## Sus scrofa A0A480XZU6 – Annexin

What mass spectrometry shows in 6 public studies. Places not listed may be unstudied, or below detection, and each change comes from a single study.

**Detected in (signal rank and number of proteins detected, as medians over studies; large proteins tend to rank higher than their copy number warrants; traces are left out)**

- pituitary gland  no. 260 of 6400 (1 study)
- oocytes  no. 330 of 1700 (1 study)
- heart  no. 310 of 1400 (1 study)
- small intestine submucosa  no. 320 of 1300 (1 study)
- vocal fold  no. 590 of 1600 (1 study)

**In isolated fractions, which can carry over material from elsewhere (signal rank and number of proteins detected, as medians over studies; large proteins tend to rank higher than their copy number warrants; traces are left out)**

- oviductal fluid, extracellular vesicles  no. 51 of 180 (1 study)
- seminal plasma, extracellular vesicles  no. 220 of 1200 (1 study)